# Thyroid hormone receptor interactor 10 (TRIP10), Canis lupus

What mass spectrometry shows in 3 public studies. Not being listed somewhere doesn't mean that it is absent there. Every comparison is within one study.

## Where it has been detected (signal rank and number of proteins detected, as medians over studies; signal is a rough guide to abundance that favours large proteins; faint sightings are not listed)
mammary tumor	rank 880 of 2000 (1 study)
endothelial colony-forming cells	rank 2600 of 7200 (1 study)

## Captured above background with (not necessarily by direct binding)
streptavidin pull-downs of APEX2 proximity-labelled proteins from MDCK-II cells | Pals1-APEX2-EGFP with H2O2 (0 min) vs no-peroxide control | quantified only in Pals1 0 min (n=3)